Title: Small acidic metabolites of whole human breast milk, reversed-phase LC-MS, negative ion mode

Whole breast milk was pumped by fasting mothers in the morning and frozen. The aim was to find milk compounds that might shape the infant gut microbiome and protect against pediatric obesity. Negative-mode LC-MS favours organic acids, sugars, sulfated compounds and free fatty acids.

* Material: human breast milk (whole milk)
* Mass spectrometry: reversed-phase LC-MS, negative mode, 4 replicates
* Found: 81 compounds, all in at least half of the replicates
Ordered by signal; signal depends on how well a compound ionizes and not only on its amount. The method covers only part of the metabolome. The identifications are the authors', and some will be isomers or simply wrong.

* Citric acid
* Disaccharide
* Isocitric acid
* Ascorbic acid
* Uric acid
* Pantothenic acid
* Lactic acid
* Malic acid
* Glutamic acid
* p-Cresol sulfate
* Taurine
* 3-Hydroxydecanoic acid
* Succinic acid
* Pentose
* Pyruvic acid
* 2-Phosphoglyceric acid
* Uridine
* 2-Hydroxyglutaric acid
* Pyroglutamic acid
* 6-Hydroxyhexanoic acid
* 2-Hydroxyisobutyric acid
* 2-Hydroxyhippuric acid
* Gluconic acid or Gulonolactone
* Glutamine
* Glucaric acid
* Tryptophan
* Aspartic acid
* Glucuronic acid or Glucuronolactone or Galacturonic acid
* Threonine or Homoserine
* CMP
* Cytidine
* Glyceric acid
* 3-Methyl-2-oxovaleric acid
* Kynurenic acid
* Tyrosine
* Mannitol
* Fumaric acid
* Linoleic acid
* NMN
* N-Acetylmannosamine
* Cysteinesulfinic acid
* Guanidinoacetic acid
* Methionine
* N-Acetylglutamic acid
* Xanthurenic acid
* 3'-CMP
* Guanosine
* Tartaric acid
* Arachidonic acid
* N-Acetylaspartic acid
* Vanilloylglycine
* Guanine
* Urocanic acid
* Valine
* Leucine
* Kynurenine
* Cyclic ADP-ribose
* LPE 18:0
* Docosahexaenoic acid
* N-Methylglutamic acid
* Nicotinamide
* LPE 18:1
* Xanthine
* N-alpha-Acetyllysine
* Sarcosine or beta-Alanine
* LPE 16:0
* Testosterone sulfate
* Indoxyl sulfate
* Isoleucine
* alpha-Linolenic acid
* N-Acetylaspartylglutamic acid
* 3-Hydroxykynurenine
* Glutathione
* LPE P-18:1
* Homocysteine
* ADP
* Ferulic acid sulfate
* 5-Hydroxytryptophan
* Taurocholic acid
* Glycocholic acid
* Taurochenodeoxycholic acid

Citric acid leads the list, which fits human milk being rich in citrate. Lactose appears as a generic disaccharide in second place. Ascorbic acid, uric acid and Krebs-cycle acids such as isocitrate and malate also rank high, and the microbial co-metabolite p-cresol sulfate is detected as well.